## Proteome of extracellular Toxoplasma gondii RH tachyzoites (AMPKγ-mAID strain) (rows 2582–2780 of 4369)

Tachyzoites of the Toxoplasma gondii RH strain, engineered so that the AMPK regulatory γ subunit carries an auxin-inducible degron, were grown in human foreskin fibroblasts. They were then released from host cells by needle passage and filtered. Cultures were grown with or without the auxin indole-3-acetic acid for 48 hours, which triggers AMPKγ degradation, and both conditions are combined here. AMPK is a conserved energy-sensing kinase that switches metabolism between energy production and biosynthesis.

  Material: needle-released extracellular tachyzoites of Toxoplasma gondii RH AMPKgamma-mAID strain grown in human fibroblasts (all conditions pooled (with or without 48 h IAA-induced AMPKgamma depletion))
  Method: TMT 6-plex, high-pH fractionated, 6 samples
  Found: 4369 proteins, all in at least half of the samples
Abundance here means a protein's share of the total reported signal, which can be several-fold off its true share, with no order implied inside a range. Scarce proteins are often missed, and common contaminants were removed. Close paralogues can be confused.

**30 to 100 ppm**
  TGGT1_202610, protein phosphatase 2C domain-containing protein
  TGGT1_203150, Uncharacterized protein
  TGGT1_204370, WD-40 repeat protein
  TGGT1_204390, 2OG-Fe(II) oxygenase family protein
  TGGT1_205550, AGC kinase
  TGGT1_205562, Collagen triple helix protein
  TGGT1_205750, histone deacetylase complex subunit Sin3
  TGGT1_207820, putative cell-cycle-associated protein kinase MAPK
  TGGT1_209680, Uncharacterized protein
  TGGT1_209700, Uncharacterized protein
  TGGT1_209880, putative glutamic acid-rcih protein
  TGGT1_210300, Zinc finger protein
  TGGT1_212410, dense granule protein GRA11
  TGGT1_213660, zinc finger (CCCH type) motif-containing protein
  TGGT1_214190, SAG-related sequence SRS46
  TGGT1_214950, Uncharacterized protein
  TGGT1_215490, transporter, major facilitator family protein
  TGGT1_215700, phosphatidylinositol 3- and 4-kinase
  TGGT1_215710, Uncharacterized protein
  TGGT1_216560, methyltransferase domain-containing protein
  TGGT1_216780, Uncharacterized protein
  TGGT1_216820, transporter, major facilitator family protein
  TGGT1_217580, DNA-directed RNA polymerase III RPC6
  TGGT1_217700, AP2 domain transcription factor AP2XII-2
  TGGT1_220570, RING-type domain-containing protein
  TGGT1_220610, protein phosphatase 2C domain-containing protein
  TGGT1_221580, ribosomal RNA large subunit methyltransferase J protein
  TGGT1_221700, Golgi apparatus membrane protein TVP23 homolog
  TGGT1_221970, DUF2423 domain-containing protein
  TGGT1_222110, PUB domain-containing protein
  TGGT1_222200, putative LMBR1 family region protein
  TGGT1_223855, RNA recognition motif-containing protein
  TGGT1_224205, putative ER lumen protein retaining receptor
  TGGT1_224240, protein phosphatase 2C domain-containing protein
  TGGT1_224270, Vps41 beta-propeller domain-containing protein
  TGGT1_224490, polyprenyl synthetase superfamily protein
  TGGT1_224540A, Uncharacterized protein
  TGGT1_225330, Transmembrane protein
  TGGT1_225555, Transmembrane protein
  TGGT1_225800, iron-sulfur assembly ATPase
  TGGT1_226500, Uncharacterized protein
  TGGT1_226640, putative zinc binding protein
  TGGT1_226900, SSXT (Amine-terminal region) protein
  TGGT1_227790, glycosyltransferase, group 1 family protein
  TGGT1_228710, Uncharacterized protein
  TGGT1_229310, mediator complex subunit MED14
  TGGT1_229350, HEAT repeat-containing protein
  TGGT1_229620, Uncharacterized protein
  TGGT1_232120, Transmembrane protein
  TGGT1_232680, Uncharacterized protein
  TGGT1_232815, Erv1 / Alr family protein
  TGGT1_233080, G-patch domain-containing protein
  TGGT1_233930, CAF1 family ribonuclease
  TGGT1_234220, Serine/threonine protein phosphatase, related protein
  TGGT1_234250, Uncharacterized protein
  TGGT1_235140, Uncharacterized protein
  TGGT1_236860, haloacid dehalogenase family hydrolase domain-containing protein
  TGGT1_237200, sphingolipid delta 4 desaturase/c-4 hydroxylase protein des2 family protein
  TGGT1_238230, Ser/Thr phosphatase family protein
  TGGT1_238940, putative GDP mannose 4,6-dehydratase
  TGGT1_239020, ABC transporter transmembrane region domain-containing protein
  TGGT1_240630, ULK kinase
  TGGT1_240700, ubiquitin family protein
  TGGT1_241840, CUE domain-containing protein
  TGGT1_242580, iron only hydrogenase large subunit, c-terminal domain-containing protein
  TGGT1_242700, Uncharacterized protein
  TGGT1_243280A, Met-10+ like-protein
  TGGT1_243290, Transmembrane protein
  TGGT1_243490, putative BCS1 family isoform 9
  TGGT1_244000, DEAD/DEAH box helicase domain-containing protein
  TGGT1_244130, RNA polymerase Rpb1 C-terminal repeat-containing protein
  TGGT1_244180, microneme-like protein
  TGGT1_244500, Tubulin-tyrosine ligase family protein
  TGGT1_244910, MIZ/SP-RING zinc finger domain-containing protein
  TGGT1_245710, putative phosphatidylinositol-4-phosphate 5-kinase
  TGGT1_245990, Uncharacterized protein
  TGGT1_247030, Uncharacterized protein
  TGGT1_247410, Transmembrane protein
  TGGT1_247590, methyltransferase domain-containing protein
  TGGT1_247690, phospholipid-translocating P-type ATPase, flippase subfamily protein
  TGGT1_247730, AP2 domain transcription factor AP2XII-5
  TGGT1_248110, Maf1 regulator
  TGGT1_248950, carrier superfamily protein
  TGGT1_249200, Ctr copper transporter family protein
  TGGT1_249260, putative cell-cycle-associated protein kinase CDK
  TGGT1_249310, Family UPF0172 protein
  TGGT1_249380, DHHC zinc finger domain-containing protein
  TGGT1_249710, Parkinson disease 7 domain containing 1 family protein
  TGGT1_250730, putative 60S ribosomal protein L7-B
  TGGT1_251590, Uncharacterized protein
  TGGT1_251730, Conserved oligomeric Golgi complex subunit 5 helical domain-containing protein
  TGGT1_252390, Transmembrane protein
  TGGT1_252880B, Uncharacterized protein
  TGGT1_253420, PQ loop repeat-containing protein
  TGGT1_253520, U3 small nucleolar RNA-associated protein 6 protein
  TGGT1_253950, putative protein fam50a
  TGGT1_254060, SAG-related sequence SRS14A
  TGGT1_254580, UDP-galactose transporter family protein
  TGGT1_254930, Transmembrane protein
  TGGT1_255650, DHHC zinc finger domain-containing protein
  TGGT1_255660, EF hand domain-containing protein
  TGGT1_257310, CS domain-containing protein
  TGGT1_257340, Ras family protein
  TGGT1_257560, WD domain, G-beta repeat-containing protein
  TGGT1_258000, Uncharacterized protein
  TGGT1_258010, putative calcium signaling protein kinase RAD53
  TGGT1_259560, endonuclease/exonuclease/phosphatase family protein
  TGGT1_259830, diacylglycerol kinase catalytic domain-containing protein
  TGGT1_259940, Transmembrane protein
  TGGT1_260470, putative heat shock protein DNAJ pfj4
  TGGT1_261540, DNA-directed RNA polymerase I RPAC2
  TGGT1_262140, putative chain a, pp2a-specific methylesterase apo form (pme)
  TGGT1_262480, putative dynein light chain roadblock-type 2
  TGGT1_263480, sodium/hydrogen exchanger 3 protein
  TGGT1_263630, Transmembrane protein
  TGGT1_264650, phosphoacetylglucosamine mutase
  TGGT1_264710, bucentaur or craniofacial development domain-containing protein
  TGGT1_264900, Uncharacterized protein
  TGGT1_265510, Glutaredoxin domain-containing protein
  TGGT1_265870B, pantoate-beta-alanine ligase
  TGGT1_266450, lysine decarboxylase family protein
  TGGT1_266830, Sec7 domain-containing protein
  TGGT1_267840, tetratricopeptide repeat-containing protein
  TGGT1_268000, KIF-binding protein
  TGGT1_268176, Uncharacterized protein
  TGGT1_268182, Transmembrane protein
  TGGT1_268740, COX assembly mitochondrial protein
  TGGT1_268780, Transmembrane protein
  TGGT1_270090, DNA2/NAM7 helicase-like C-terminal domain-containing protein
  TGGT1_270780, DNA-directed RNA polymerase II RPB6
  TGGT1_270830, small nuclear ribonucleoprotein
  TGGT1_271120, endonuclease/exonuclease/phosphatase family protein
  TGGT1_271280, putative 60S ribosome subunit biogenesis protein NIP7
  TGGT1_271600, Uncharacterized protein
  TGGT1_271935, Uncharacterized protein
  TGGT1_272390, Transmembrane protein
  TGGT1_272590, DUF4455 domain-containing protein
  TGGT1_273320, Transmembrane protein
  TGGT1_273690, Wee kinase
  TGGT1_273885, RAP domain-containing protein
  TGGT1_274100, Transmembrane protein
  TGGT1_275750, putative small nuclear ribonucleoprotein E
  TGGT1_276220, Uncharacterized protein
  TGGT1_277870, Uncharacterized protein
  TGGT1_278770, Uncharacterized protein
  TGGT1_285970, putative 30S ribosomal protein S5
  TGGT1_286050, Tic22-like family protein
  TGGT1_288240, GRIP domain-containing protein
  TGGT1_288550, Ankyrin repeat-containing protein
  TGGT1_289950, Transcription initiation factor IIF subunit alpha
  TGGT1_290460, RAP domain-containing protein
  TGGT1_290960, pyruvate phosphate dikinase, pep/pyruvate binding domain-containing protein
  TGGT1_291620, REJ domain-containing protein
  TGGT1_291850, ribosomal protein RPS30
  TGGT1_292300, DNA-directed RNA polymerase III RPC8
  TGGT1_292320, tRNA-guanine(15) transglycosylase-like domain-containing protein
  TGGT1_293480, MoeA N-terminal region (domain I and II) domain-containing protein
  TGGT1_294190, enoyl-CoA hydratase/isomerase family protein
  TGGT1_294340, Uncharacterized protein
  TGGT1_294380, PP-loop domain-containing protein
  TGGT1_294440, NOL1/NOP2/sun family protein
  TGGT1_295090, OST3/OST6 family protein
  TGGT1_295760, calcium-dependent protein kinase CDPK4A
  TGGT1_297130, Uncharacterized protein
  TGGT1_297840, DNA primase, large subunit
  TGGT1_298990, ferredoxin NADP+ oxidoreductase FNR
  TGGT1_299030, RNA recognition motif 2 protein
  TGGT1_300060, signal peptidase subunit protein
  TGGT1_301450, FG-GAP repeat-containing protein
  TGGT1_301480A, Transmembrane protein
  TGGT1_304640, Uncharacterized protein
  TGGT1_305140, phospholipase, patatin family protein
  TGGT1_305480, elongator complex protein ELP3
  TGGT1_305490, programmed cell death protein 2, c-terminal domain-containing protein
  TGGT1_306410, Conserved oligomeric Golgi complex subunit 3
  TGGT1_309040, Histone RNA hairpin-binding protein RNA-binding domain-containing protein
  TGGT1_310180, Transmembrane protein
  TGGT1_310210, Transmembrane protein
  TGGT1_310330, Uncharacterized protein
  TGGT1_310400, glycosyl transferase family 8 protein
  TGGT1_310770, Uncharacterized protein
  TGGT1_312500, WDHD1/CFT4 second beta-propeller domain-containing protein
  TGGT1_312660, Maspardin
  TGGT1_313150, DUF89/Fructose bisphosphatase
  TGGT1_313300, YL1 nuclear protein C-terminal domain-containing protein
  TGGT1_313690, Sel1 repeat-containing protein
  TGGT1_314042, putative cytochrome c1 heme lyase
  TGGT1_314470, Uncharacterized protein
  TGGT1_314910, starch binding domain-containing protein
  TGGT1_315170, O-phosphoseryl-tRNA(Sec) selenium transferase
  TGGT1_315510, Uncharacterized protein
  TGGT1_316100, queuine trna-ribosyltransferase domain-containing protein
  TGGT1_316200, phosphoglycerate mutase family protein
  TGGT1_318400, Uncharacterized protein
  TGGT1_318550, Uncharacterized protein
  TGGT1_320040, CHORD protein
  TGGT1_320750, GDP dissociation inhibitor
  TGGT1_321400, microsomal signal peptidase (spc12) domain-containing protein
  TGGT1_408760, toxoplasma gondii family A protein